Solanum lycopersicum LapN – Neutral leucine aminopeptidase, chloroplastic

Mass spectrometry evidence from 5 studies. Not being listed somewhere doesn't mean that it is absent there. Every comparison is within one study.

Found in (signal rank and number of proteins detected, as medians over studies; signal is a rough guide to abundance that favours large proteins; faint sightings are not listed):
- stamen; #100 of 2100 (1 study)
- xylem sap; #74 of 340 (1 study)
- xylem sap (Solanum lycopersicum with Fusarium oxysporum); #96 of 360 (1 study)
- leaf; #290 of 2100 (1 study)

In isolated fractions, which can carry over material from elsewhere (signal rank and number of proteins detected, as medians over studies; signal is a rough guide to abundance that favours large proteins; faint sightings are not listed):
- xylem sap; #46 of 810 (1 study)
- phloem exudate; #77 of 1900 (1 study)

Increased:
- xylem sap of hydroponically grown tomato plants; 300 µM MnCl2 vs 4.6 µM MnCl2 (8 days): 1.8x (n=6)